## Phthalic acid

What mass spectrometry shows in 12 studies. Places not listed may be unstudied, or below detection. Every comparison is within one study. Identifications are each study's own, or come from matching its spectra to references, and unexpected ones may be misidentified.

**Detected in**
blood serum (Homo sapiens) — 2 studies
urine (Homo sapiens) — 2 studies
feces (Homo sapiens) — 2 studies
keratinocytes (Homo sapiens) — 1 study
blood plasma (Homo sapiens) — 1 study
cecal contents (Mus musculus with Bacteroides thetaiotaomicron) — 1 study
cecal contents (Mus musculus with Clostridium sporogenes) — 1 study
feces (Mus musculus with Clostridium sporogenes) — 1 study
cecal contents (Mus musculus) — 1 study
cecal contents (Mus musculus with Eggerthella lenta) — 1 study
large intestine contents (Mus musculus) — 1 study
large intestine contents (Mus musculus with Eggerthella lenta) — 1 study
small intestine contents (Mus musculus) — 1 study
small intestine contents (Mus musculus with Eggerthella lenta) — 1 study

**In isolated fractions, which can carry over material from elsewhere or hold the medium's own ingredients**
reactor water, culture medium (microbial community) — 1 study

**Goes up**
human BeWo placental choriocarcinoma cells; 90 µM MEHP vs vehicle control: quantified only in 90 µM MEHP (n=3)
human BeWo placental choriocarcinoma cells; 180 µM MEHP vs vehicle control: quantified only in 180 µM MEHP (n=3)
culture medium of human BeWo placental choriocarcinoma cells; 180 µM MEHP vs vehicle control: quantified only in 180 µM MEHP (n=3)

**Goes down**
feces of adult male Swiss Webster mice; Clostridium sporogenes mono-colonization vs germ-free: 2.1x (n=4)